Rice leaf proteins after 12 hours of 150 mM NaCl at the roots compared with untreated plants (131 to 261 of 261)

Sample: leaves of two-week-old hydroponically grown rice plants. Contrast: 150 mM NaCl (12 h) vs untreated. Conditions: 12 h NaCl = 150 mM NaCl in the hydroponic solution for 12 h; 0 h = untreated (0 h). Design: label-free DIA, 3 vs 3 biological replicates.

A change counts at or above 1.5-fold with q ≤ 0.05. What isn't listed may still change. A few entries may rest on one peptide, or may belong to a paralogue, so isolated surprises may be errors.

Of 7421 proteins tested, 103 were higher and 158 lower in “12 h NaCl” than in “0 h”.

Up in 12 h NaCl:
gene_name	protein_name	factor	same_direction_in	q
Os01g0767600	Os01g0767600 protein	1.9x	3/3	0.02
Os03g0277600	Os03g0277600 protein	1.9x	3/3	0.01
OsJ_18198	UspA domain-containing protein	1.9x	3/3	0.03
Os04g0683900	AT-hook motif nuclear-localized protein	1.9x	3/3	0.04
OsJ_23692	CMP/dCMP-type deaminase domain-containing protein	1.9x	3/3	0.03
OSJNBb0060J21.19	Beta-1,3 glucanase	1.9x	3/3	0.01
SODCP	Superoxide dismutase [Cu-Zn], chloroplastic	1.9x	3/3	0.01
OJ1119_A01.6	60S ribosomal protein L28	1.9x	3/3	0.01
ADF3	Actin-depolymerizing factor 3	1.9x	3/3	0.04
OsLKR/SDH	Lysine ketoglutarate reductase/saccharopine dehydrogenase	1.8x	3/3	0.02
Os01g0348700	60S ribosomal protein L23A	1.8x	3/3	0.02
OsJ_22874	Peroxidase	1.8x	3/3	0.02
PXG	Peroxygenase	1.8x	3/3	0.01
OsJ_08674	Trehalose 6-phosphate phosphatase	1.8x	3/3	0.02
Os01g0944700	Endo-1,3-beta-glucanase	1.8x	3/3	0.03
OsJ_06030	Plant heme peroxidase family profile domain-containing protein	1.8x	3/3	0.03
Os05g0100401	Os05g0100401 protein	1.8x	3/3	0.03
Os05g0475400	Aminotransferase	1.8x	3/3	0.01
Os08g0112300	Os08g0112300 protein	1.8x	3/3	0.04
Os01g0257100	Os01g0257100 protein	1.8x	3/3	0.02
ENODL18	Early nodulin-like protein 18	1.7x	3/3	0.02
Os03g0235000	Peroxidase	1.7x	3/3	0.03
Os01g0327100	Peroxidase	1.7x	3/3	0.04
P0683B11.20-1	Choline kinase CK2	1.7x	3/3	0.04
Os04g0322100	OSJNBb0062H02.10 protein	1.6x	3/3	0.04
Os01g0249200	Germin-like protein	1.6x	3/3	0.01
Os12g0106000	Ferritin	1.6x	3/3	0.01
RPS16A	Small ribosomal subunit protein uS9	1.6x	3/3	0.02
OsJ_05968	40S ribosomal protein S24	1.6x	3/3	0.04
Os06g0216700	Glycine-rich protein-like	1.6x	3/3	0.02
Os01g0866200	Histone H3.2	1.6x	3/3	0.04
RPL18A	Large ribosomal subunit protein eL20	1.6x	3/3	0.02
Os01g0611000	Os01g0611000 protein	1.6x	3/3	0.04
Os09g0451000	aminocyclopropanecarboxylate oxidase	1.6x	3/3	0.04
Os04g0629500	Thioredoxin-like protein CXXS1	1.6x	3/3	0.03
B1135C02.24-1	Peroxidase	1.5x	3/3	0.02
Os06g0354500	Acyl-coenzyme A oxidase	1.5x	3/3	0.03
Os03g0397600	Os03g0397600 protein	1.5x	3/3	0.04
FLO7	2-oxoadipate dioxygenase/decarboxylase, chloroplastic/amyloplastic	1.5x	3/3	0.04
OsJ_12757	SANT domain-containing protein	1.5x	3/3	0.03
Os06g0157000	Os06g0157000 protein	1.5x	3/3	0.01

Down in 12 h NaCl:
gene	description	factor	same_direction_in	q
Os03g0679700	Os03g0679700 protein	2.3x	3/3	0.03
OsJ_10617	NIF system FeS cluster assembly NifU C-terminal domain-containing protein	2.3x	3/3	0.01
PRP1	Proline-rich protein	2.3x	3/3	0.03
Os12g0173333	Os12g0173333 protein	2.3x	3/3	0.04
Os08g0557800	Fatty acyl-CoA reductase	2.3x	3/3	0.04
Os04g0573300	OSJNBa0019K04.9 protein	2.3x	3/3	0.007
OsJ_09660	FAE domain-containing protein	2.3x	3/3	0.03
BC1L4	COBRA-like protein 3	2.3x	3/3	0.02
OsJ_31066	Uncharacterized protein	2.2x	3/3	0.02
Os07g0138100	Os07g0138100 protein	2.2x	3/3	0.02
Os07g0615800	DNA-directed RNA polymerase subunit	2.2x	3/3	0.03
Os01g0198900	Os01g0198900 protein	2.2x	3/3	0.007
P0477F03.104	2-oxoglutarate-dependent dioxygenase	2.2x	3/3	0.03
OsJ_23952	Protein CDI	2.2x	3/3	0.02
OsJ_28131	Uncharacterized protein	2.2x	3/3	0.04
psbN	Protein PsbN	2.2x	3/3	0.03
Os03g0439500	Os03g0439500 protein	2.1x	3/3	0.05
OsJ_35447	Proteasome assembly chaperone 4	2.1x	3/3	0.04
OsJ_09377	CYRIA/CYRIB Rac1 binding domain-containing protein	2.1x	3/3	0.04
OsJ_16920	Uncharacterized protein	2.1x	3/3	0.03
Os09g0489200	Os09g0489200 protein	2.1x	3/3	0.01
Os11g0425300	Protein PEP-RELATED DEVELOPMENT ARRESTED 1 homolog, chloroplastic	2.1x	3/3	0.03
OsJ_04567	CBS domain-containing protein	2.1x	3/3	0.02
PAL	Phenylalanine ammonia-lyase	2.1x	3/3	0.02
Os02g0465400	7-dehydrocholesterol reductase	2.1x	3/3	0.02
Os01g0209800	Amino acid permease	2.1x	3/3	0.03
OsJ_05240	GPI inositol-deacylase	2.1x	3/3	0.05
Os02g0766000	Os02g0766000 protein	2x	3/3	0.02
Os02g0234200	NHL repeat-containing protein	2x	3/3	0.04
HSP17.9B	17.9 kDa heat shock protein 2	2x	3/3	0.04
THI1	Thiamine thiazole synthase, chloroplastic	2x	3/3	0.01
OsJ_16398	OSJNBa0070O11.2 protein	2x	3/3	0.04
TTA	Protein TITANIA	2x	3/3	0.04
OSJNBa0065F09.11	GTP-binding protein	1.9x	3/3	0.04
Os01g0883900	Os01g0883900 protein	1.9x	3/3	0.03
Os03g0244000	Os03g0244000 protein	1.9x	3/3	0.02
Os08g0496900	Transmembrane 9 superfamily member	1.9x	3/3	0.02
OsJ_10125	Filament-like plant protein 4	1.9x	3/3	0.03
Os10g0181600	Os10g0181600 protein	1.9x	3/3	0.04
Os05g0443800	Cell division protein FtsZ	1.9x	3/3	0.04
Os06g0691200	Os06g0691200 protein	1.9x	3/3	0.01
LOC_Os12g27220	Spermidine hydroxycinnamoyltransferase 1	1.9x	3/3	0.04
TUBB2	Tubulin beta-2 chain	1.9x	3/3	0.02
Os10g0533900	Os10g0533900 protein	1.9x	3/3	0.03
OsJ_27133	Uncharacterized protein	1.9x	3/3	0.03
Os04g0465600	OSJNBb0048E02.12 protein	1.9x	3/3	0.03
Os02g0302700	Nicotianamine aminotransferase A	1.8x	3/3	0.01
OsJ_35028	Uncharacterized protein	1.8x	3/3	0.02
OsJ_09061	Uncharacterized protein	1.8x	3/3	0.03
OSJNBa0052F07.9	Os03g0800500 protein	1.8x	3/3	0.01
Os02g0590400	Acyltransferase (46.9 kD) (1H765)	1.8x	3/3	0.03
CRSH2	GTP diphosphokinase CRSH2, chloroplastic	1.8x	3/3	0.01
Os02g0221800	Os02g0221800 protein	1.8x	3/3	0.04
Os11g0158600	Os11g0158600 protein	1.8x	3/3	0.04
OJ1773_H01.101	Guanine nucleotide-exchange protein GEP2	1.8x	3/3	0.04
OSJNBa0042I09.11	Os03g0838900 protein	1.8x	3/3	0.02
OsJ_33333	Peroxidase	1.8x	3/3	0.02
OsJ_28182	Cytochrome P450	1.8x	3/3	0.01
MAP70.3	Microtubule-associated protein 70-3	1.7x	3/3	0.02
Os07g0633600	Os07g0633600 protein	1.7x	3/3	0.04
OsJ_08238	Peptidase S49 domain-containing protein	1.7x	3/3	0.02
P0616D06.127-1	Oligouridylate binding protein	1.7x	3/3	0.03
OsJ_31888	Methyltransferase	1.7x	3/3	0.03
Smt2-1	24-methylenesterol C-methyltransferase 2	1.7x	3/3	0.03
OsJ_33909	6-phosphogluconate dehydrogenase, decarboxylating	1.7x	3/3	0.04
RAC5/RAC6	Rac-like GTP-binding protein 5	1.7x	3/3	0.03
Os05g0132100	Long-chain-fatty-acid--CoA ligase	1.7x	3/3	0.007
Os01g0237100	Os01g0237100 protein	1.7x	3/3	0.04
Os01g0715400	Alpha-amylase	1.7x	3/3	0.04
Os05g0111200	Amino acid selective channel protein	1.7x	3/3	0.04
Os02g0184000	S-acyltransferase	1.6x	3/3	0.04
OsJ_19271	Uncharacterized protein	1.6x	3/3	0.01
Os01g0104100	Os01g0104100 protein	1.6x	3/3	0.04
SCAMP6	Secretory carrier-associated membrane protein 6	1.6x	3/3	0.05
OJ1729_E02.11	SF16 protein	1.6x	3/3	0.02
Os01g0756600	Os01g0756600 protein	1.6x	3/3	0.04
Os09g0530300	Cytochrome P450	1.6x	3/3	0.01
Os06g0589500	Os06g0589500 protein	1.6x	3/3	0.04
Os07g0160400	Os07g0160400 protein	1.6x	3/3	0.04
Os02g0787800	Diacylglycerol kinase	1.6x	3/3	0.02
OsJ_20645	C2 domain-containing protein	1.6x	3/3	0.04
Os12g0515400	Os12g0515400 protein	1.6x	3/3	0.02
PSA2	Protein PHOTOSYSTEM I ASSEMBLY 2, chloroplastic	1.6x	3/3	0.04
ADF7	Actin-depolymerizing factor 7	1.6x	3/3	0.04
OsJ_19338	Bifunctional inhibitor/plant lipid transfer protein/seed storage helical domain-containing protein	1.5x	3/3	0.01
CDT5	Protein CADMIUM TOLERANCE 5	1.5x	3/3	0.04
CKS1	Cyclin-dependent kinases regulatory subunit 1	1.5x	3/3	0.02
Os04g0105700	OSJNBb0004G23.6 protein	1.5x	3/3	0.05
OSJNBa0076I16.25-1	DUF1618 domain-containing protein	1.5x	3/3	0.03
Os01g0750800	Os01g0750800 protein	1.5x	3/3	0.04